**DHODH – Dihydroorotate dehydrogenase (quinone), mitochondrial, Felis catus**

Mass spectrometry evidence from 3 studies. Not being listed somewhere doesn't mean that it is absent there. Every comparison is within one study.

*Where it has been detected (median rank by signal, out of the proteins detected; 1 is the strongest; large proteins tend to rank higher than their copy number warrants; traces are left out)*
* connective tissue: no. 66 of 1800 (1 study)
* skeletal muscle: no. 620 of 2100 (1 study)
* oocytes: no. 1000 of 3200 (1 study)
* renal cortex: no. 1800 of 2600 (1 study)